Title: PF3D7_0913600, Uncharacterized protein in Plasmodium falciparum

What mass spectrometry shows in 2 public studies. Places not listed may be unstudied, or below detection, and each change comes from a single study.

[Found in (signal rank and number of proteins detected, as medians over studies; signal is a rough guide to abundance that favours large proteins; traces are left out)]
- gametocytes	rank 1700 of 4300 (1 study)
- cultured cells	rank 2300 of 4100 (1 study)

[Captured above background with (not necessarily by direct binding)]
- PfSAMS-GFP-BirA pull-down vs wild-type NF54 control pull-down — streptavidin pull-downs from schizont-stage Plasmodium falciparum NF54 parasites cultured in human erythrocytes — quantified only in PfSAMS BioID (n=3)